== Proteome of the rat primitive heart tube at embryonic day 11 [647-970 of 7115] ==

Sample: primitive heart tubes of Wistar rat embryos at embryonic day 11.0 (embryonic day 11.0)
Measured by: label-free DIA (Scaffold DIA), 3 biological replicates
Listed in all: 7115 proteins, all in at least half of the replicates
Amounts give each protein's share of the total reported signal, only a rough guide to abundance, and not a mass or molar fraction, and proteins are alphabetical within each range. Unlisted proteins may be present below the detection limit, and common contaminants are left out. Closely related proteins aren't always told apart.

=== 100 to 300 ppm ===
A1bg, Alpha-1B-glycoprotein
A1i3, Alpha-1-inhibitor 3
A2m, Alpha-2-macroglobulin
Abcf2, ATP-binding cassette subfamily F member 2
Acaca, Acetyl-CoA carboxylase 1
Acad9, Complex I assembly factor ACAD9, mitochondrial
Acadl, Long-chain specific acyl-CoA dehydrogenase, mitochondrial
Acat1, Acetyl-CoA acetyltransferase, mitochondrial
Aco1, Cytoplasmic aconitate hydratase
Actl6a, Actin-like 6A
Add1, Alpha-adducin
Add3, Gamma-adducin
Adnp, Activity-dependent neuroprotector homeobox protein
Adsl, Adenylosuccinate lyase
Adss, Adenylosuccinate synthetase isozyme 2
Agl, 4-alpha-glucanotransferase
Aifm1, Apoptosis-inducing factor 1, mitochondrial
Ak2, Adenylate kinase 2, mitochondrial
Akr1a1, Aldo-keto reductase family 1 member A1
Aldh18a1, Delta-1-pyrroline-5-carboxylate synthase
Aldh2, Aldehyde dehydrogenase, mitochondrial
Aldh7a1, Alpha-aminoadipic semialdehyde dehydrogenase
Ank1, Ankyrin 1
Anxa3, Annexin A3
Ap1b1, AP-1 complex subunit beta-1
Ap2a1, AP-2 complex subunit alpha
Ap2a2, AP-2 complex subunit alpha-2
Ap2b1, AP-2 complex subunit beta
Ap2m1, AP-2 complex subunit mu
Apeh, Acylamino-acid-releasing enzyme
Aprt, Adenine phosphoribosyltransferase
Arf4, ADP-ribosylation factor 4
Arhgef2, Rho guanine nucleotide exchange factor 2
Arid1a, AT-rich interaction domain 1A
Atad3a, ATPase family AAA domain-containing protein 3A
Atp5me, ATP synthase F(0) complex subunit e, mitochondrial
Atp5mf, ATP synthase F(0) complex subunit f, mitochondrial
Atp6v1a, H(+)-transporting two-sector ATPase
Atp6v1b2, V-type proton ATPase subunit B, brain isoform
Atxn2l, Ataxin 2-like
Bag6, Large proline-rich protein BAG6
Basp1, Brain acid soluble protein 1
Baz1b, Bromodomain adjacent to zinc finger domain protein 1B
Blmh, Bleomycin hydrolase
Bub3, BUB3 mitotic checkpoint protein
Bzw2, eIF5-mimic protein 1
Calu, Calumenin
Cand2, Cullin-associated NEDD8-dissociated protein 2
Capn2, Calpain-2 catalytic subunit
Carm1, Histone-arginine methyltransferase CARM1
Ccdc141, Coiled-coil domain-containing protein 141
Ccdc47, PAT complex subunit CCDC47
Cdc42, Cell division control protein 42 homolog
Cdc5l, Cell division cycle 5-like protein
Cdk4, Cyclin-dependent kinase 4
Chmp4b, Charged multivesicular body protein 4B
Clic1, Chloride intracellular channel protein 1
Clint1, Clathrin interactor 1
Clns1a, Methylosome subunit pICln
Clta, Clathrin light chain A
Cndp2, Cytosolic non-specific dipeptidase
Cnn2, Calponin
Cnn3, Calponin-3
Cnot1, CCR4-NOT transcription complex, subunit 1
Copg1, Coatomer subunit gamma-1
Cops4, COP9 signalosome complex subunit 4
Coro1c, Coronin
Cpox, Oxygen-dependent coproporphyrinogen-III oxidase, mitochondrial
Cpsf6, Cleavage and polyadenylation specificity factor subunit 6
Csnk2a1, Casein kinase II subunit alpha
Csrp2, Cysteine and glycine-rich protein 2
Ctsb, Cathepsin B
Cttn, Src substrate cortactin
Cul1, Cul1 protein
Cul2, Cullin 2
Cul3, Cullin-3
Cul5, Cullin-5
Cxadr, Coxsackievirus and adenovirus receptor homolog
Cycs, Cytochrome c, somatic
D3Z874, Uncharacterized protein
Dazap1, DAZ associated protein 1, isoform CRA_a
Dbn1, Drebrin
Dctn1, Dynactin subunit 1
Ddx18, RNA helicase
Ddx19b, RNA helicase
Ddx23, RNA helicase
Ddx42, RNA helicase
Ddx46, Probable ATP-dependent RNA helicase DDX46
Dek, Protein DEK
Dnaja1, DnaJ homolog subfamily A member 1
Dnm1l, Dynamin-1-like protein
Dnpep, Aspartyl aminopeptidase
Dpysl3, Dihydropyrimidinase-related protein 3
Ecpas, Ecm29 proteasome adaptor and scaffold
Eef1b2, Elongation factor 1-beta
Ehd1, EH domain-containing protein 1
Eif1, Eukaryotic translation initiation factor 1
Eif3g, Eukaryotic translation initiation factor 3 subunit G
Eif3k, Eukaryotic translation initiation factor 3 subunit K
Eif3m, Eukaryotic translation initiation factor 3 subunit M
Eif4b, Eukaryotic translation initiation factor 4B
Eif6, Eukaryotic translation initiation factor 6
Elob, Elongin-B
Epb41, Protein 4.1
Epb41l2, Erythrocyte membrane protein band 4.1-like 2
Epb42, Protein-glutamine gamma-glutamyltransferase
Ergic1, Endoplasmic reticulum-golgi intermediate compartment 1
Fabp3, Fatty acid-binding protein, heart
Fbn2, Fibrillin 2
Fdps, Farnesyl pyrophosphate synthase
Fermt2, FERM domain-containing kindlin 2
Fh, Fumarate hydratase, mitochondrial
Fkbp9, Peptidyl-prolyl cis-trans isomerase FKBP9
Fubp3, Far upstream element-binding protein 3
Fus, FUS RNA-binding protein
Fxr2, FMR1 autosomal homolog 2
Gda, Guanine deaminase
Gfm1, Elongation factor G, mitochondrial
Glg1, Golgi apparatus protein 1
Glod4, Glyoxalase domain-containing protein 4
Gmpr, GMP reductase 1
Gpx1, Glutathione peroxidase 1
Gsto1, Glutathione S-transferase omega-1
Gtpbp4, GTP-binding protein 4
H2afy2, Core histone macro-H2A
Hadha, Trifunctional enzyme subunit alpha, mitochondrial
Hadhb, Trifunctional enzyme subunit beta, mitochondrial
Hars, Histidine--tRNA ligase, cytoplasmic
Hat1, Histone acetyltransferase type B catalytic subunit
Hcfc1, Host cell factor 1
Hectd1, HECT-type E3 ubiquitin transferase
Hk1, Hexokinase-1
Hmgb3, Hmgb3 protein
Hnrnpul1, Heterogeneous nuclear ribonucleoprotein U-like 1
Hp, Haptoglobin
Hsd17b12, Very-long-chain 3-oxoacyl-CoA reductase
Hspb2, Heat shock protein beta-2
Idh3B, Isocitrate dehydrogenase [NAD] subunit beta, mitochondrial
Ilf2, Interleukin enhancer-binding factor 2
Ipo4, Importin 4
Ipo9, Importin 9
Iqgap1, IQ motif containing GTPase activating protein 1 (Predicted), isoform CRA_b
Itga6, Integrin subunit alpha 6
Itpa, Inosine triphosphate pyrophosphatase
Jpt2, Jupiter microtubule associated homolog 2
Khdrbs1, KH domain-containing, RNA-binding, signal transduction-associated protein 1
Kif15, Kinesin-like protein KIF15
Krt18, Keratin, type I cytoskeletal 18
Ktn1, Kinectin 1
Lama4, Laminin subunit alpha 4
Larp1, La ribonucleoprotein 1, translational regulator
Lgals5, Galectin-5
Lman1, Protein ERGIC-53
Lman2, Lectin, mannose-binding 2
Lmna, Prelamin-A/C
Lmo7, LIM domain 7
LOC100362738, Pyruvate kinase
LOC100912604, Spermidine synthase
LOC102553099, N-alpha-acetyltransferase 50-like
LOC103690005, RCG53953, isoform CRA_a
Lonp1, Lon protease homolog, mitochondrial
Lpp, Lipoma-preferred partner homolog
Lrrc40, Leucine-rich repeat-containing 40
Lrrc47, Leucine-rich repeat-containing 47
Lta4h, Leukotriene A-4 hydrolase
Mad2l1, MAD2 (Mitotic arrest deficient, homolog)-like 1 (Yeast) (Predicted), isoform CRA_a
Magoh, Protein mago nashi homolog
Manf, Mesencephalic astrocyte-derived neurotrophic factor
Mapk1, Mitogen-activated protein kinase 1
Marcksl1, MARCKS-related protein
Mars, Methionine--tRNA ligase, cytoplasmic
Mcm6, DNA replication licensing factor MCM6
Mdn1, Midasin AAA ATPase 1
Mesd, LRP chaperone MESD
Mfn1, Mitofusin-1
Mir100hgl, Glyceraldehyde-3-phosphate dehydrogenase
Mrpl12, Mitochondrial ribosomal protein L12
Mrto4, Ribosome assembly factor mrt4
Msh6, DNA mismatch repair protein
Mtdh, Protein LYRIC
Mthfd1l, Formyltetrahydrofolate synthetase
Mtrex, Mtr4 exosome RNA helicase
Myl9, Myosin regulatory light polypeptide 9
Myo18b, Myosin XVIIIb
Myo1b, Unconventional myosin-Ib
Myo6, Unconventional myosin-6
Nampt, Nicotinamide phosphoribosyltransferase
Nap1l4, Nucleosome assembly protein 1-like 4
Nat10, RNA cytidine acetyltransferase
Ncbp1, Nuclear cap-binding protein subunit 1
Ndufa10, NADH dehydrogenase [ubiquinone] 1 alpha subcomplex subunit 10, mitochondrial
Ndufa13, NADH dehydrogenase [ubiquinone] 1 alpha subcomplex subunit 13
Ndufa9, NADH dehydrogenase [ubiquinone] 1 alpha subcomplex subunit 9, mitochondrial
Ndufb10, Complex I-PDSW
Ndufb5, Complex I-SGDH
Ndufs2, NADH dehydrogenase [ubiquinone] iron-sulfur protein 2, mitochondrial
Ndufs4, NADH dehydrogenase [ubiquinone] iron-sulfur protein 4, mitochondrial
Nherf1, Na(+)/H(+) exchange regulatory cofactor NHE-RF1
Nmt1, Glycylpeptide N-tetradecanoyltransferase 1
Nomo1, Nodal modulator 1
Nop56, NOP56 ribonucleoprotein
Npm3, Nucleophosmin/nucleoplasmin, 3
Nrdc, Nardilysin
Nsf, Vesicle-fusing ATPase
Nsun2, NOL1/NOP2/Sun domain family member 2
Nup153, Nuclear pore complex protein Nup153
Nup155, Nuclear pore complex protein Nup155
Nup98, Nuclear pore complex protein Nup98-Nup96
Ogdh, 2-oxoglutarate dehydrogenase complex component E1
Ogt, UDP-N-acetylglucosamine--peptide N-acetylglucosaminyltransferase 110 kDa subunit
Otub1, Ubiquitin thioesterase OTUB1
Pak2, Serine/threonine-protein kinase PAK 2
Pbdc1, Polysaccharide biosynthesis domain-containing 1
Pdap1, 28 kDa heat- and acid-stable phosphoprotein
Pdcd11, Programmed cell death 11
Pfdn2, Prefoldin subunit 2
Pfdn6, H2-K region expressed gene 2, rat orthologue
Pkp2, Plakophilin-2
Plaa, Phospholipase A-2-activating protein
Plin3, Perilipin
Polr2a, DNA-directed RNA polymerase subunit
Ppp1ca, Serine/threonine-protein phosphatase PP1-alpha catalytic subunit
Ppp1cb, Serine/threonine-protein phosphatase PP1-beta catalytic subunit
Ppp2r2a, Serine/threonine-protein phosphatase 2A 55 kDa regulatory subunit B alpha isoform
Ppp2r5d, Serine/threonine-protein phosphatase 2A 56 kDa regulatory subunit
Prmt5, Protein arginine N-methyltransferase 5
Prpf3, Pre-mRNA-splicing factor 3
Prpf6, Pre-mRNA-processing factor 6
Prrc2a, Protein PRRC2A
Psat1, Phosphoserine aminotransferase
Psip1, PC4 and SFRS1-interacting protein
Psmb6, Proteasome subunit beta type-6
Psmb7, Proteasome subunit beta type-7
Psmd12, Proteasome (Prosome, macropain) 26S subunit, non-ATPase, 12
Psmd4, 26S proteasome non-ATPase regulatory subunit 4
Psmd5, 26S proteasome non-ATPase regulatory subunit 5
Psmd7, Proteasome (Prosome, macropain) 26S subunit, non-ATPase, 7 (Predicted)
Psme3, Proteaseome (Prosome, macropain) 28 subunit, 3
Ptbp1, Polypyrimidine tract-binding protein 1
Ptpn11, Tyrosine-protein phosphatase non-receptor type 11
Puf60, Poly(U)-binding-splicing factor PUF60
Pxdn, Peroxidase
Pygb, Glycogen phosphorylase, brain form
Qdpr, Dihydropteridine reductase
Rab14, Ras-related protein Rab-14
Rab18, Ras-related protein Rab-18
Rab6a, Ras-related protein Rab-6A
Rabl3, RAB, member of RAS oncogene family-like 3
Rac1, Ras-related C3 botulinum toxin substrate 1
Rbm25l1, RNA-binding motif protein 25-like 1
Rbpms, RNA-binding protein with multiple splicing
Rcn1, Reticulocalbin 1
Rcsd1, RCSD domain containing 1 (Predicted), isoform CRA_a
Rhoa, Transforming protein RhoA
Rnh1, Ribonuclease inhibitor
Rpa1, Replication protein A subunit
Rpl12, Large ribosomal subunit protein uL11
Rpl23, Large ribosomal subunit protein uL14
Rpl30l1, 60S ribosomal protein L30
Rpl31, Large ribosomal subunit protein eL31
Rps27, Small ribosomal subunit protein eS27
Rrp12, Ribosomal RNA-processing 12 homolog
Rtca, RNA 3'-terminal phosphate cyclase
Rtraf, RNA transcription, translation and transport factor protein
Ruvbl1, RuvB-like 1
Ryr2, Ryanodine receptor 2
Sdhb, Succinate dehydrogenase [ubiquinone] iron-sulfur subunit, mitochondrial
Sec23ip, RCG40648, isoform CRA_b
Septin7, Septin-7
Serpina1, Alpha-1-antiproteinase
Set, Protein SET
Shmt1, Serine hydroxymethyltransferase
Skp1, S-phase kinase-associated protein 1
Slc25a11, Mitochondrial 2-oxoglutarate/malate carrier protein
Smarca4, SWI/SNF-related matrix-associated actin-dependent regulator of chromatin subfamily A member 4
Smarcc1, SWI/SNF-related, matrix-associated, actin-dependent regulator of chromatin, subfamily c, member 1
Smtnl2, Smoothelin-like 2
Smurf1, E3 ubiquitin-protein ligase
Snrnp40, Small nuclear ribonucleoprotein U5 subunit 40
Snrpa1, Small nuclear ribonucleoprotein polypeptide A'
Snrpd1, Small nuclear ribonucleoprotein Sm D1
Snrpf, Sm protein F
Snx2, Sorting nexin-2
Son, SON DNA and RNA-binding protein
Sri, LOC683667 protein
Srl, Sarcalumenin
Srsf2, Serine/arginine-rich splicing factor 2
Srsf6, Serine/arginine-rich splicing factor 6
Ssb, Lupus La protein homolog
Ssrp1, FACT complex subunit SSRP1
Sub1, Activated RNA polymerase II transcriptional coactivator p15
Sucla2, Succinate--CoA ligase
Supt5h, Transcription elongation factor SPT5
Tcerg1, Transcription elongation regulator 1
Tnpo1, Transportin 1
Tomm70, Mitochondrial import receptor subunit TOM70
Tpd52l2, Tumor protein D54
Tpm4, Tropomyosin alpha-4 chain
Tpt1, Translationally-controlled tumor protein
Trim55, Tripartite motif-containing protein 55
Trip12, E3 ubiquitin-protein ligase TRIP12
Tsn, Component 3 of promoter of RISC
Txndc5, Thioredoxin domain-containing protein 5
Txnrd1, Thioredoxin reductase 1, cytoplasmic
U2af2, U2 snRNP auxiliary factor large subunit
Uba6, E1 ubiquitin-activating enzyme
Ubap2l, RCG62582, isoform CRA_b
Ube2m, Ubiquitin-conjugating enzyme E2M
Ube3a, Ubiquitin-protein ligase E3A
Ube4b, Ubiquitination factor E4B
Ubfd1, Similar to D7Wsu128e protein
Umps, OMPdecase
Uqcrfs1, Cytochrome b-c1 complex subunit Rieske, mitochondrial
Usp14, Ubiquitin carboxyl-terminal hydrolase
Usp15, Ubiquitin carboxyl-terminal hydrolase 15
Usp47, Ubiquitin-specific peptidase 47
Usp7, Ubiquitin carboxyl-terminal hydrolase 7
Vapa, Vesicle-associated membrane protein-associated protein A
Vapb, Vesicle-associated membrane protein-associated protein B
Vps35, Vacuolar protein sorting-associated protein 35
Wdr77, Methylosome protein WDR77
Xpo5, Exportin 5
Xpo7, Exportin 7
Zfp207, RCG33491, isoform CRA_b